# B-cell linker protein (Blnk) in Mus musculus [Q9QUN3]

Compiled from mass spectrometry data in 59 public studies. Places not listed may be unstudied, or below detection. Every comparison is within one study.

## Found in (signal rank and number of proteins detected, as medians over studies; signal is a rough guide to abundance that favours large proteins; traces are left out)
  marginal zone B cells — no. 1100 of 4900 (1 study)
  splenic marginal zone B cells — no. 1100 of 4900 (1 study)
  B cells — no. 1300 of 6800 (2 studies, 1300 to 1400)
  bone marrow pro/pre-B cells — no. 1100 of 4200 (1 study)
  spleen B cells — no. 1400 of 5900 (2 studies, 1300 to 1600)
  activated B cells — no. 1900 of 7800 (2 studies)
  spleen — no. 2000 of 8200 (6 studies, 1500 to 4500)
  microglia — no. 1800 of 6300 (7 studies, 1400 to 4200)
  cultured microglia — no. 2100 of 7000 (1 study)
  immortalized bone marrow-derived macrophages — no. 1700 of 3900 (4 studies, 1300 to 3000)
  gonadal white adipocytes — no. 2600 of 7600 (1 study)
  bone marrow-derived macrophages — no. 2400 of 6200 (7 studies, 1800 to 4700)
  intestinal crypts — no. 2000 of 4100 (1 study)
  RAW264.7 cells — no. 2100 of 4500 (2 studies, 810 to 3300)
  BV-2 cells — no. 3000 of 7100 (2 studies, 2600 to 3400)
  cortex — no. 3200 of 6700 (1 study)
  colon epithelial cells — no. 3600 of 6800 (3 studies, 2700 to 3900)
  MIN6 cells — no. 4300 of 8300 (1 study)
  C2C12 cells — no. 3700 of 6100 (2 studies, 2900 to 4500)
  immortalized macrophages — no. 3400 of 4900 (1 study)
  IMG microglial cells — no. 4200 of 7300 (1 study)
  large intestine — no. 4200 of 7300 (1 study)
  BMA3.1A7 cells — no. 3700 of 5500 (1 study)
  proximal colon — no. 3900 of 5900 (1 study)
  distal colon — no. 4100 of 6000 (1 study)
  colon — no. 5100 of 8800 (3 studies, 4800 to 5200)
  CD8+ T cells — no. 4500 of 6700 (2 studies, 3800 to 5200)
  visceral adipose tissue — no. 5200 of 8700 (1 study)
  embryonic fibroblasts — no. 5200 of 7700 (1 study)
  kidney — no. 6900 of 11000 (1 study)

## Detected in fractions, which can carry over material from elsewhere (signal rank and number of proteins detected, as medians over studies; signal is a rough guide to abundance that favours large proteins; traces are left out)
  bone marrow, cytoplasm — no. 1500 of 8000 (1 study)

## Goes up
  anti-CD40 (40 h) vs naive [B cells purified from lymph nodes of adult C57BL/6 mice]: 1.7x (n=3)
  anti-IgM (40 h) vs naive [B cells purified from lymph nodes of adult C57BL/6 mice]: 1.7x (n=3)
  anti-IgM + anti-CD40 (40 h) vs naive [B cells purified from lymph nodes of adult C57BL/6 mice]: 1.7x (n=3)
  anti-IgM + IL-4 (40 h) vs naive [B cells purified from lymph nodes of adult C57BL/6 mice]: 1.6x (n=3)
  LPS (24 h) vs untreated, in wild type cells [immortalized adult-derived mouse microglial (IMG) cells]: 1.7x (n=3)
  LPS (24 h) vs untreated, in Kdm5b knockout cells [immortalized adult-derived mouse microglial (IMG) cells]: 2x (n=3)
  Pam3CSK4 priming then transfected Kdo2-lipid A vs untreated [immortalized bone-marrow-derived macrophages from mice]: 3.1x (n=3)
  Pam3CSK4 priming then transfected lipid IVa vs untreated [immortalized bone-marrow-derived macrophages from mice]: 3x (n=3)
  wild-type Citrobacter rodentium infection vs uninfected [intestinal epithelial cells isolated from the colon of mice]: 1.6x (n=2)
  Psmb7 knockout vs ROSA control knockout, both stimulated with LPS [RAW264.7-Dox-Cas9 mouse macrophage cells with Cas9 induced by doxycycline]: 2.1x (n=3)
  4 weeks vs 1 week of age [spleen of C57BL/6J mice]: 2.3x (n=10)

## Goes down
  Myc knockout vs control [splenic follicular B cells from mice, sorted and activated in culture with anti-IgM and IL-4 for 24 h]: 1.9x (n=3)
  TLR9 ligand added vs none, in wild-type B cells stimulated with anti-IgM and anti-CD40 [splenic CD23+ B cells from mice, purified and stimulated in vitro]: 1.5x (n=4)
  TLR9 ligand added vs none, in Rock1 knockout B cells stimulated with anti-IgM and anti-CD40 [splenic CD23+ B cells from mice, purified and stimulated in vitro]: 1.5x (n=4)
  mTOR inhibitor (5 days) vs normal E4.5 [single pre-implantation mouse embryos]: 3.3x (n=4)
  LPS plus dexamethasone vs LPS alone (24 h) [bone marrow-derived macrophages differentiated in vitro with M-CSF from C57BL/6J mice]: 1.9x (n=4)
  leukemia with homozygous mutant IL7R vs control pro/pre-B cells [sorted CD45-intermediate B220-intermediate IgM-negative pro- and pre-B cell precursors from bone marrow of mice]: 2.3x (n=3)

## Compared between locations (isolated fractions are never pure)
  pDC vs cDC1 [Mus musculus]: 4.2x higher (n=4)
  pDC vs cDC2 [Mus musculus]: 3.2x higher (n=4)

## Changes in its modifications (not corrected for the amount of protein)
  S129 phosphorylation (Q9QUN3): pilocarpine-induced status epilepticus vs mock treatment, both 24 h after, diazepam given to both [hippocampus of adult male C57BL/6N mice]: 1.7x higher (n=4)
  S129 phosphorylation (Q9QUN3): full-length Fgfr2 overexpression vs GFP [mouse NMuMG mammary epithelial cells stably expressing the indicated construct]: 1.8x higher (n=4)
  S129 phosphorylation (Q9QUN3): Fgfr2 lacking exon 18 overexpression vs GFP [mouse NMuMG mammary epithelial cells stably expressing the indicated construct]: 2.4x higher (n=4)
  S220 phosphorylation (Q9QUN3): pilocarpine-induced status epilepticus vs mock treatment, both 24 h after, diazepam given to both [hippocampus of adult male C57BL/6N mice]: 1.4x higher (n=4)
  S220 phosphorylation (Q9QUN3): Fgfr2 lacking exon 18 overexpression vs GFP [mouse NMuMG mammary epithelial cells stably expressing the indicated construct]: quantified only in Fgfr2-dE18 (n=4)
  S220 phosphorylation (Q9QUN3): Fgfr2 lacking exon 18 vs full-length Fgfr2 [mouse NMuMG mammary epithelial cells stably expressing the indicated construct]: quantified only in Fgfr2-dE18 (n=4)
  S319 phosphorylation (Q9QUN3): full-length Fgfr2 overexpression vs GFP [mouse NMuMG mammary epithelial cells stably expressing the indicated construct]: 1.9x higher (n=4)
  S319 phosphorylation (Q9QUN3): Fgfr2 lacking exon 18 overexpression vs GFP [mouse NMuMG mammary epithelial cells stably expressing the indicated construct]: 4x higher (n=4)
  S319 phosphorylation (Q9QUN3): Fgfr2 lacking exon 18 vs full-length Fgfr2 [mouse NMuMG mammary epithelial cells stably expressing the indicated construct]: 2.1x higher (n=4)
  Y119 phosphotyrosine (Q9QUN3): Fgfr2 lacking exon 18 vs full-length Fgfr2 [mouse NMuMG mammary epithelial cells stably expressing the indicated construct]: 2.4x higher (n=3)
  Y178 phosphotyrosine (Q9QUN3): Fgfr2 lacking exon 18 vs full-length Fgfr2 [mouse NMuMG mammary epithelial cells stably expressing the indicated construct]: 2.7x higher (n=3)
  Y189 phosphotyrosine (Q9QUN3): Fgfr2 lacking exon 18 vs full-length Fgfr2 [mouse NMuMG mammary epithelial cells stably expressing the indicated construct]: 3.8x higher (n=3)